**Bacteroides thetaiotaomicron BT_3025 SusD homolog**

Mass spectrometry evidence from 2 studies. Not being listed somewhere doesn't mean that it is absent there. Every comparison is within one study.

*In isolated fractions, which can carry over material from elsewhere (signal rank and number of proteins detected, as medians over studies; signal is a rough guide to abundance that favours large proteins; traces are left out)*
* cultured cells, outer membrane vesicles — rank 130 of 760 (1 study)

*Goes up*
* rokA (glucokinase) deletion vs wild type, in whole cells of Bacteroides thetaiotaomicron VPI-5482: quantified only in Δglk (n=5)

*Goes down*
* glucose-6-phosphate dehydrogenase (BT1221) deletion vs wild type, in outer membrane vesicles from cultures of Bacteroides thetaiotaomicron VPI-5482: 4.3× (n=5)